== phnA, PhnA protein, Pseudomonas putida [Q88Q12] ==

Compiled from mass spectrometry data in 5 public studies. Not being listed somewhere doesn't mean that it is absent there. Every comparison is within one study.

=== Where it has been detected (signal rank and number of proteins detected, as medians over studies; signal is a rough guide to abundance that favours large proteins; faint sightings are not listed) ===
cultured cells | no. 1200 of 2000 (5 studies, 560 to 1300)

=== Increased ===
L-malate added to D-alanine vs D-alanine alone — engineered Pseudomonas putida KT2440 strain grown in M9 minimal medium — 2-fold (n=3)
24 h vs 8 h in deepwell plates — Pseudomonas putida KT2440 engineered strain 2595 — 1.6-fold (n=3)
48 h vs 8 h in deepwell plates — Pseudomonas putida KT2440 engineered strain 2595 — 1.9-fold (n=3)

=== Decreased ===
p-coumarate added to D-alanine and L-malate vs D-alanine and L-malate alone — engineered Pseudomonas putida KT2440 strain grown in M9 minimal medium — 1.6-fold (n=3)
isoprenol vs no isoprenol — Pseudomonas putida KT2440 strain HGL0500 cultured in M9 glucose medium — 1.5-fold (n=3)